Title: CSNK1D – Protein kinase domain-containing protein in Gallus gallus

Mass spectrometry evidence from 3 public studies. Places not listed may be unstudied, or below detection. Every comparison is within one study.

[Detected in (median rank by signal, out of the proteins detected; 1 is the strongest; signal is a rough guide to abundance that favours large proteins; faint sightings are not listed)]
* brain — #2600 of 6300 (1 study)
* chondrogenic micromass culture — #2600 of 5900 (1 study)

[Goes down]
* day 15 vs day 1 of chondrogenic culture — chondrogenic micromass cultures from chicken embryonic limb bud chondroprogenitor cells — 1.7x (n=3)

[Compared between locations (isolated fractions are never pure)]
* migrasomes (collagen) vs cell body — Gallus gallus embryo cells — 1.5x lower (n=3)
* migrasomes (trypsin) vs cell body — Gallus gallus embryo cells — 1.7x lower (n=2)